# Dnaja3, DnaJ homolog subfamily A member 3, mitochondrial, Rattus norvegicus [A0A0G2K5E4]

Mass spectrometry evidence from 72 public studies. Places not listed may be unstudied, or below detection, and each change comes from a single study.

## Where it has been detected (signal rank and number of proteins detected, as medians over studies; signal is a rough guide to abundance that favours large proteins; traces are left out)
- cerebellum molecular layer: no. 670 of 5100 (1 study)
- right ventricle: no. 710 of 5300 (1 study)
- INS-1 cells: no. 710 of 5000 (1 study)
- left ventricle: no. 750 of 5400 (1 study)
- atrial cardiomyocytes: no. 680 of 4400 (1 study)
- cerebellar white matter: no. 740 of 4900 (1 study)
- heart: no. 600 of 3200 (10 studies, middle half 520 to 700)
- heart left ventricle: no. 740 of 3300 (4 studies, 500 to 1300)
- kidney tubules: no. 1100 of 5900 (1 study)
- kidney: no. 1100 of 6200 (4 studies, 720 to 1400)
- left atrium: no. 1100 of 5600 (1 study)
- glomerulus: no. 1200 of 6200 (1 study)
- right atrium: no. 1200 of 5700 (1 study)
- liver: no. 970 of 3500 (9 studies, middle half 890 to 1200)
- R28 cells: no. 1100 of 4200 (1 study)
- nucleus accumbens: no. 1400 of 5900 (2 studies, 740 to 2000)
- primitive heart tube: no. 1500 of 7100 (1 study)
- cardiomyocytes: no. 1300 of 4700 (2 studies, 1200 to 1400)
- heart primordium: no. 1600 of 7200 (1 study)
- trigeminal ganglion: no. 1400 of 4800 (1 study)
- RCS cells: no. 1200 of 3400 (1 study)
- INS-1E cells: no. 2100 of 10000 (1 study)
- plantaris muscle: no. 710 of 1100 (1 study)
- frontal cortex: no. 1600 of 5800 (2 studies, 1600 to 1700)
- skeletal muscle: no. 1300 of 3400 (1 study)
- medial amygdala: no. 1700 of 4500 (1 study)
- medial prefrontal cortex: no. 1800 of 4500 (1 study)
- testis: no. 2100 of 5600 (1 study)
- hippocampus: no. 1900 of 4600 (8 studies, middle half 1500 to 2100)
- NR8383 cells: no. 2100 of 6000 (1 study)
- submandibular gland: no. 1900 of 4700 (1 study)
- lung: no. 2800 of 7600 (2 studies, 2300 to 3300)
- primary hepatocytes: no. 1500 of 2200 (1 study)
- cortical neurons: no. 2200 of 4700 (1 study)
- cardiomyocyte-neuron co-culture: no. 1600 of 2500 (1 study)
- spinal cord: no. 2600 of 6700 (2 studies, 2500 to 2700)
- neurointermediate lobe of pituitary: no. 2800 of 7400 (2 studies, 1800 to 3800)
- ovary: no. 1700 of 2400 (1 study)
- brain: no. 2100 of 3600 (4 studies, 1700 to 2400)
- neocortex: no. 2100 of 3300 (1 study)
- thymus: no. 2400 of 3800 (1 study)
- cultured neuronal cells: no. 3200 of 6300 (1 study)
- cerebral cortex: no. 2600 of 3900 (1 study)
- bone marrow mesenchymal stromal cells: no. 3600 of 7300 (1 study)

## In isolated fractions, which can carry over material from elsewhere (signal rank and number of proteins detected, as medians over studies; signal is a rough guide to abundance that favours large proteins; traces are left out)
- INS-1E cells, nucleus: no. 780 of 9300 (1 study)
- frontal cortex, synaptosomes: no. 960 of 6700 (1 study)
- INS-1E cells, membranes: no. 1200 of 9300 (1 study)
- right ventricle, mitochondria: no. 680 of 2500 (1 study)
- liver, microsomes: no. 1000 of 5400 (1 study)

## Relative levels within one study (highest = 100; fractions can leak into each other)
- right ventricle 100, left ventricle 83, left atrium 44, right atrium 40
- kidney 100, skeletal muscle 53, testis 34, lung 27
- fractions of INS-1E cells: nucleus 100, membranes 37, whole 19

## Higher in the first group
- angiotumoroid (tumor cells plus microvascular fragments) vs microvascular fragment spheroid — angiotumoroids of primary rat breast tumor cells co-cultured with adipose-derived microvascular fragments in low-attachment culture vs spheroids of rat adipose-derived microvascular fragments grown in low-attachment culture — 2.1× (n=4)

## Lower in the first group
- Tbx18 transduction vs GFP transduction — neonatal rat ventricular myocytes in culture — 1.3× (n=5)

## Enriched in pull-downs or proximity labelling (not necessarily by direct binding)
- PDE3A1-mCherry pull-down vs mCherry alone — RFP-Trap pull-downs from neonatal rat ventricular myocytes — 11× (n=3)
- PDE3A2-mCherry pull-down vs mCherry alone — RFP-Trap pull-downs from neonatal rat ventricular myocytes — 3.1× (n=3)

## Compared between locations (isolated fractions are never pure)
- defect callus with scaffold vs contralateral bone, diabetic rats, 21 days — femoral bone tissue of rats — 1.4× higher (n=4)
- membrane fraction vs total lysate — Rattus norvegicus INS-1E cells — 1.6× higher (n=3)
- nucleus vs total lysate — Rattus norvegicus INS-1E cells — 5× higher (n=3)
- left atrium vs left ventricle — heart tissue of rats — 1.9× lower (n=3)
- lung vs kidney — Rattus norvegicus — 3.9× lower (n=4)
- right atrium vs right ventricle — heart tissue of rats — 2.3× lower (n=3)
- leg muscle vs kidney — Rattus norvegicus — 1.7× lower (n=4)
- testis vs kidney — Rattus norvegicus — 2.8× lower (n=4)
- testis vs liver — Rattus norvegicus — 2× lower (n=3)